Squalene synthase (FDFT1), Homo sapiens (entries 1 to 251 of 1007)

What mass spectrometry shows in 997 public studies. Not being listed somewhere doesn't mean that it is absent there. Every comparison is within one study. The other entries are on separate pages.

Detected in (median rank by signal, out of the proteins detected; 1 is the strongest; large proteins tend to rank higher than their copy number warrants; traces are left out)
* neural stem cells | rank 130 of 8400 (2 studies, 110 to 140)
* N/TERT-1 keratinocytes | rank 120 of 6900 (1 study)
* CuFi-5 cells | rank 110 of 3700 (1 study)
* jejunal enteroids | rank 160 of 6700 (1 study)
* LS1034 cells | rank 210 of 7900 (1 study)
* glioma stem cells | rank 210 of 7000 (3 studies, 110 to 1000)
* intestinal organoid monolayers (Homo sapiens with microbial community) | rank 240 of 6300 (1 study)
* CD4+ CAR-T cells | rank 220 of 5100 (1 study)
* intestinal epithelial cell monolayers | rank 300 of 5500 (1 study)
* enteroids | rank 360 of 6300 (1 study)
* SU-DIPGXIII cells | rank 240 of 2600 (1 study)
* induced pluripotent stem cells | rank 400 of 7000 (20 studies, middle half 370 to 590)
* JHOC-5 cells | rank 410 of 6900 (2 studies, 300 to 520)
* CD8+ CAR-T cells | rank 400 of 6400 (1 study)
* glioblastoma stem cells | rank 280 of 2900 (2 studies, 270 to 280)
* intracellular in epithelial cells (Pseudomonas aeruginosa with Homo sapiens) | rank 330 of 4200 (1 study)
* HBEC3-KT cells | rank 350 of 4600 (1 study)
* prostate tumor orthograft (Homo sapiens with Mus musculus) | rank 290 of 3000 (1 study)
* RT-112 cells | rank 270 of 2600 (1 study)
* cultured breast cell line | rank 450 of 6900 (1 study)
* NT2-D1 cells | rank 380 of 4800 (1 study)
* Huh7 cells (Homo sapiens with Dengue virus) | rank 230 of 1800 (1 study)
* neural progenitor cells | rank 450 of 6500 (4 studies, 370 to 530)
* HBLAK cells | rank 280 of 2400 (1 study)
* Calu-3 cells | rank 510 of 7400 (2 studies, 270 to 750)
* iPSC-derived neuronal cells | rank 520 of 7600 (1 study)
* GSC456 glioblastoma stem cells | rank 500 of 7000 (1 study)
* CaOV3 cells | rank 430 of 5000 (1 study)
* embryonic stem cells | rank 510 of 7100 (6 studies, 140 to 1500)
* stem cell-derived cerebral organoids | rank 460 of 5600 (1 study)
* iPSC-derived cortical neurons | rank 460 of 5500 (2 studies, 200 to 720)
* iPSC-derived midbrain dopaminergic neurons | rank 520 of 6800 (2 studies, 440 to 600)
* Calu-3 cells (Homo sapiens with Severe acute respiratory syndrome coronavirus 2) | rank 550 of 7400 (4 studies, 200 to 720)
* pluripotent stem cells | rank 500 of 5600 (1 study)
* iPSC-derived cardiomyocyte differentiation culture | rank 450 of 4400 (1 study)
* neuroepithelial stem cells | rank 390 of 3200 (1 study)
* granulosa cells | rank 440 of 4000 (4 studies, 370 to 600)
* iPS cells | rank 420 of 3400 (5 studies, 370 to 1500)
* pancreatic cancer cell lines | rank 450 of 3500 (1 study)
* MEL202 R625G-DEG cells | rank 670 of 7900 (1 study)
* Huh7 cells (Homo sapiens with Severe acute respiratory syndrome coronavirus 2) | rank 660 of 7600 (1 study)
* induced hepatocytes | rank 580 of 5900 (1 study)
* iPSC-derived neural cells | rank 700 of 8300 (1 study)
* LUHMES cells | rank 530 of 4700 (2 studies, 410 to 650)
* HepAD38 cells | rank 520 of 4400 (1 study)
* bronchial epithelial cells | rank 490 of 3700 (3 studies, 440 to 600)
* trophoblast stem cells | rank 580 of 5200 (2 studies, 540 to 630)
* iPSC-derived myoblasts | rank 620 of 5700 (1 study)
* NUGC-4 cells | rank 400 of 2300 (1 study)
* bronchial epithelial cells (Homo sapiens with Severe acute respiratory syndrome coronavirus 2) | rank 600 of 5400 (1 study)
* diffuse intrinsic pontine glioma cells | rank 420 of 2600 (1 study)
* Huh-7 Lunet cells | rank 430 of 2700 (1 study)
* VM-Cub-1 cells | rank 410 of 2400 (1 study)
* LS174T cells | rank 580 of 4700 (2 studies, 140 to 1000)
* COR-L24 cells | rank 780 of 8500 (1 study)
* GP2d cells | rank 670 of 6200 (1 study)
* iPSC-derived neurons | rank 700 of 6800 (6 studies, 270 to 1300)
* trophectoderm-like cells | rank 790 of 8600 (1 study)
* Flp-In T-REx 293 cells | rank 780 of 8300 (1 study)
* 2-cell embryo | rank 670 of 6100 (1 study)
* GAMG cells | rank 720 of 7000 (2 studies, 260 to 1200)
* OV231 cells | rank 730 of 7200 (1 study)
* MOLT-4 cells | rank 650 of 5600 (2 studies, 510 to 790)
* cerebral organoids | rank 620 of 5100 (8 studies, middle half 460 to 750)
* OKF6/TERT1 cells | rank 580 of 4100 (1 study)
* bronchial epithelial cells (Homo sapiens with Severe acute respiratory syndrome-related coronavirus) | rank 660 of 5400 (1 study)
* HepG2 cells | rank 690 of 5800 (21 studies, middle half 520 to 1200)
* Mast97 cells | rank 850 of 8700 (1 study)
* ME-1 cells | rank 690 of 5800 (1 study)
* PL-21 cells | rank 690 of 5700 (1 study)
* iPSC-derived midbrain progenitor cells | rank 760 of 6700 (1 study)
* colon organoids | rank 560 of 3300 (3 studies, 510 to 1300)
* colorectal cancer organoids | rank 660 of 4600 (4 studies, 160 to 1100)
* HPDE cells | rank 490 of 2500 (1 study)
* OECM-1 cells | rank 790 of 6700 (1 study)
* brain organoids (Homo sapiens with Oropouche virus) | rank 710 of 5200 (1 study)
* LX-2 cells | rank 840 of 7300 (2 studies, 720 to 960)
* Huh7 cells (Homo sapiens with Poliovirus) | rank 420 of 1800 (1 study)
* 22Rv1 cells | rank 710 of 5100 (8 studies, middle half 610 to 1100)
* HPAC cells | rank 650 of 4300 (2 studies, 640 to 670)
* SU.86.86 cells | rank 900 of 7900 (1 study)
* HPAF-II cells | rank 630 of 3800 (2 studies, 550 to 720)
* lymphoma cell lines | rank 980 of 9100 (1 study)
* A673 cells | rank 810 of 5900 (2 studies, 630 to 980)
* iPSC-derived dopaminergic neurons | rank 990 of 8800 (1 study)
* double-positive cells | rank 810 of 5800 (1 study)
* telencephalic organoids | rank 820 of 5900 (1 study)
* MAST109 cells | rank 1000 of 8700 (1 study)
* ventricular zone | rank 550 of 2600 (1 study)
* CHLA-266 cells | rank 560 of 2700 (1 study)
* RS4;11 cells | rank 840 of 5800 (1 study)
* Huh7 cells | rank 920 of 7000 (12 studies, middle half 440 to 1300)
* HGEK-16 gingival keratinocytes (Homo sapiens with Aggregatibacter actinomycetemcomitans) | rank 640 of 3300 (1 study)
* cortical neurons | rank 520 of 2200 (1 study)
* MO3.13 cells | rank 460 of 1700 (3 studies, 300 to 530)
* T-REx-293 cells | rank 950 of 7100 (2 studies, 850 to 1100)
* N/TERT keratinocytes | rank 780 of 4700 (1 study)
* HGEK-16 gingival keratinocytes (Homo sapiens with Aggregatibacter aphrophilus with Aggregatibacter actinomycetemcomitans) | rank 660 of 3300 (1 study)
* C1R cells | rank 540 of 2200 (1 study)
* UM-UC-3 cells | rank 740 of 4100 (2 studies, 720 to 760)
* HGEK-16 gingival keratinocytes | rank 640 of 3100 (1 study)
* HGEK-16 gingival keratinocytes (Homo sapiens with Aggregatibacter aphrophilus) | rank 660 of 3300 (1 study)
* HFFF-TERT fibroblasts (Homo sapiens with human cytomegalovirus) | rank 880 of 5800 (1 study)
* gingival epithelial cells | rank 390 of 1100 (1 study)
* keratinocytes | rank 730 of 4000 (5 studies, 460 to 1000)
* Huh7 cells (Homo sapiens with SARS coronavirus) | rank 940 of 6500 (1 study)
* Jurkat cells | rank 910 of 5900 (18 studies, middle half 600 to 1100)
* MKN45 cells | rank 580 of 2400 (1 study)
* Huh7 cells (Homo sapiens with Zika virus) | rank 500 of 1800 (1 study)
* 92-1 cells | rank 640 of 2900 (1 study)
* Patu-T cells | rank 630 of 2800 (1 study)
* NBL-S cells | rank 750 of 3900 (1 study)
* ML-2 cells | rank 920 of 5800 (1 study)
* embryoid bodies | rank 1000 of 7200 (1 study)
* CD4+ T cells | rank 1100 of 7700 (3 studies, 250 to 1700)
* bladder cancer cell lines | rank 850 of 4900 (1 study)
* Ewing sarcoma xenograft tumors (Homo sapiens with Mus musculus) | rank 910 of 5600 (1 study)
* Hs 578T cells | rank 930 of 5800 (1 study)
* H9 embryonic stem cells | rank 830 of 4600 (1 study)
* 293T cells | rank 1100 of 7600 (1 study)
* AC16 cells | rank 1000 of 6500 (2 studies, 540 to 1500)
* 293T cells (Homo sapiens with Severe acute respiratory syndrome coronavirus 2) | rank 1100 of 7600 (1 study)
* MOLM-13 cells | rank 870 of 4800 (4 studies, 580 to 1200)
* NALM-6 cells | rank 1100 of 8100 (1 study)
* SW1463 cells | rank 1200 of 8600 (1 study)
* iPSC-derived cardiac cells | rank 1000 of 6800 (1 study)
* gingival fibroblasts (Homo sapiens with Human alphaherpesvirus 1) | rank 900 of 5200 (1 study)
* prostate cancer organoids | rank 1100 of 7100 (1 study)
* T47D cells | rank 950 of 5600 (5 studies, 510 to 1400)
* KG-1a cells | rank 980 of 6000 (1 study)
* pluripotent stem cell-derived neurons | rank 820 of 4100 (1 study)
* P12-ICHIKAWA cells | rank 750 of 3300 (1 study)
* RH36 cells | rank 850 of 4300 (1 study)
* HPNE cells | rank 930 of 4900 (1 study)
* SK-HEP-1 cells | rank 800 of 3600 (1 study)
* olfactory neuroepithelial cells | rank 720 of 2900 (1 study)
* pancreatic β-like cell spheroids | rank 650 of 2400 (1 study)
* SK-N-BE(2)-C cells | rank 930 of 4700 (1 study)
* HAP1 cells | rank 1100 of 7000 (12 studies, middle half 800 to 1400)
* iPSC-derived astrocytes | rank 1100 of 6800 (4 studies, 810 to 1800)
* SK-MEL-2 cells | rank 1100 of 6600 (1 study)
* SCaBER cells | rank 1000 of 5400 (1 study)
* HSB-2 cells | rank 800 of 3300 (1 study)
* EBC-1 cells | rank 980 of 5000 (2 studies, 590 to 1400)
* MCF10A cells | rank 1100 of 5600 (9 studies, middle half 580 to 1200)
* neurons | rank 1100 of 5800 (1 study)
* RD cells | rank 1200 of 7700 (2 studies, 500 to 2000)
* pancreatic duct-like organoids | rank 1000 of 5200 (2 studies, 960 to 1100)
* CCRF-CEM cells | rank 860 of 3600 (1 study)
* MM6 cells | rank 1100 of 5900 (1 study)
* NIH:OVCAR-3 cells | rank 1000 of 4900 (1 study)
* A549-hACE2 cells | rank 1200 of 6700 (1 study)
* LM2 cells | rank 1200 of 7400 (1 study)
* gastric cancer cell lines | rank 1300 of 7500 (1 study)
* urothelial cells (Homo sapiens with BK polyomavirus) | rank 1300 of 7500 (1 study)
* DLD-1 cells | rank 960 of 4200 (8 studies, middle half 750 to 1400)
* HPB-ALL cells | rank 840 of 3200 (1 study)
* monocyte-derived mature dendritic cells | rank 930 of 3900 (1 study)
* brainstem organoids | rank 820 of 3000 (1 study)
* urothelial cells | rank 1300 of 7500 (1 study)
* Ramos cells | rank 1000 of 4500 (5 studies, 800 to 2100)
* Mono-Mac-6 cells | rank 1200 of 6000 (1 study)
* hTERT-BJ-5ta fibroblasts | rank 730 of 2300 (1 study)
* ChiPS4 cells | rank 950 of 3900 (1 study)
* NLF cells | rank 920 of 3600 (1 study)
* MDA-MB-468 cells | rank 1200 of 5600 (5 studies, 700 to 1200)
* colon cancer cells | rank 1200 of 6100 (1 study)
* OPM-2 cells | rank 1400 of 8100 (1 study)
* BEAS-2B cells | rank 1100 of 5100 (2 studies, 530 to 1700)
* cultured cancer cells | rank 1400 of 8300 (1 study)
* germinal vesicle oocytes | rank 1200 of 6000 (1 study)
* frontal lobe | rank 860 of 3000 (1 study)
* differentiated neural progenitor cells | rank 1200 of 5900 (1 study)
* liver spheroids | rank 970 of 3700 (2 studies)
* ALL-SIL cells | rank 920 of 3300 (1 study)
* iPSC-derived neural stem cells (Homo sapiens with Zika virus) | rank 620 of 1500 (1 study)
* mature monocyte-derived dendritic cells | rank 990 of 3800 (1 study)
* IMR-90 cells | rank 1400 of 7500 (1 study)
* Huh7 cells (Homo sapiens with MERS coronavirus) | rank 1300 of 6900 (1 study)
* Flp-In 293 cells | rank 1400 of 7700 (1 study)
* A549-hACE2 cells (Homo sapiens with Severe acute respiratory syndrome coronavirus 2) | rank 1300 of 6700 (1 study)
* limbal epithelial stem cells | rank 1000 of 4100 (1 study)
* THP-1 macrophages (Homo sapiens with Vaccinia virus) | rank 1400 of 7200 (1 study)
* mature monocyte-derived dendritic cells (Homo sapiens with human herpesvirus 2) | rank 1000 of 3800 (1 study)
* C-28/I2 cells | rank 1000 of 3800 (1 study)
* osteosarcoma cells | rank 1400 of 7100 (1 study)
* urothelial tumoroids | rank 1000 of 3800 (1 study)
* RC-K8 cells | rank 1500 of 7800 (1 study)
* HEK293 Flp-In cells | rank 1500 of 8400 (1 study)
* KG-1 cells | rank 1300 of 6000 (1 study)
* UT-7 cells | rank 1300 of 5900 (1 study)
* SF188 cells | rank 880 of 2800 (1 study)
* NUGC cells | rank 800 of 2200 (1 study)
* H1299 cells | rank 1500 of 7300 (3 studies, 1100 to 3100)
* organotypic epidermis | rank 1400 of 6700 (1 study)
* A431 cells | rank 1500 of 8000 (2 studies, 1400 to 1600)
* RD cells (Homo sapiens with Enterovirus A71) | rank 880 of 2600 (1 study)
* NT2 cells | rank 1300 of 6100 (2 studies, 870 to 1800)
* Ewing sarcoma cells | rank 1500 of 7300 (1 study)
* LOUCY cells | rank 1000 of 3600 (1 study)
* bone marrow mesenchymal stem cells | rank 1100 of 4400 (2 studies)
* neural stem cell spheroids | rank 890 of 2600 (1 study)
* naive pluripotent stem cells | rank 1100 of 4300 (1 study)
* SK-OV-3 cells | rank 1200 of 4900 (2 studies, 940 to 1500)
* U937 cells | rank 1300 of 5400 (6 studies, 1100 to 2400)
* monocyte-derived mature dendritic cells (Homo sapiens with Human alphaherpesvirus 1) | rank 1100 of 3900 (1 study)
* iPSC-derived neural stem cells | rank 680 of 1500 (1 study)
* cervical squamous cell carcinoma cells | rank 1400 of 6300 (1 study)
* induced neurons | rank 1300 of 5900 (5 studies, 820 to 1400)
* SCC13 cells | rank 1200 of 4400 (1 study)
* EGI-1 cells | rank 1300 of 5800 (1 study)
* PLB-985 cells | rank 1400 of 5900 (1 study)
* JJN-3 cells | rank 1600 of 8400 (1 study)
* DU145 cells | rank 1400 of 6200 (2 studies, 990 to 1800)
* SW1990 cells | rank 1500 of 7000 (1 study)
* monocyte-derived mature dendritic cells (Homo sapiens with Human alphaherpesvirus 2) | rank 1100 of 3900 (1 study)
* U1 cells (Homo sapiens with Human immunodeficiency virus 1) | rank 1400 of 6400 (1 study)
* SET-2 cells | rank 1400 of 5900 (1 study)
* T-ALL cells | rank 1200 of 4800 (2 studies, 490 to 2000)
* HMC3 cells | rank 1600 of 8100 (2 studies, 1300 to 1900)
* prostate cancer cells | rank 1700 of 8400 (2 studies, 780 to 2500)
* LM3 cells | rank 1300 of 5300 (1 study)
* T2 cells | rank 1300 of 4700 (1 study)
* HEK293 cells | rank 1500 of 6500 (38 studies, middle half 1000 to 1900)
* cardiac microtissue | rank 1100 of 3300 (1 study)
* K562 cells | rank 1400 of 6100 (21 studies, middle half 1200 to 2100)
* H1944 cells | rank 950 of 2700 (1 study)
* NB4 cells | rank 1300 of 4900 (2 studies, 1200 to 1400)
* OCI-Ly1 cells | rank 1600 of 7900 (1 study)
* OE33 cells | rank 1300 of 4600 (2 studies, 760 to 1700)
* Panc 10.05 cells | rank 1400 of 5500 (1 study)
* Ishikawa cells | rank 1400 of 5400 (2 studies, 1300 to 1500)
* acute myeloid leukemia cells | rank 1200 of 4300 (1 study)
* QBI-293 cells | rank 1600 of 7000 (1 study)
* WM239A cells | rank 1600 of 7200 (1 study)
* U2OS cells | rank 1400 of 5400 (17 studies, middle half 1300 to 2600)
* mature monocyte-derived dendritic cells (Homo sapiens with human herpesvirus 1) | rank 1200 of 3800 (1 study)
* HL-60 cells | rank 1200 of 3800 (5 studies, 670 to 1600)
* MV4-11 cells | rank 1500 of 6300 (6 studies, 790 to 2400)
* HMy2.C1R cells | rank 1700 of 7700 (1 study)
* iPSC-derived neural stem cells (Homo sapiens with Dengue virus) | rank 750 of 1500 (1 study)
* liver sinusoidal endothelial cells | rank 1600 of 6800 (1 study)
* HEL cells | rank 1400 of 5500 (1 study)
* HFFF-TERT fibroblasts (Homo sapiens with Human betaherpesvirus 5) | rank 1500 of 6200 (1 study)
* SEM cells | rank 1800 of 8100 (1 study)
* NB1 cells | rank 1800 of 8300 (2 studies, 1500 to 2100)
* PC-3 cells | rank 1700 of 7000 (4 studies, 1200 to 2500)
* RPMI-8226 cells | rank 1600 of 6200 (2 studies, 1200 to 1900)
* MKN cells | rank 940 of 2200 (1 study)
* H441 cells | rank 1700 of 7600 (3 studies, 1300 to 3100)
* HT-29 cells | rank 1700 of 7500 (5 studies, 1500 to 2600)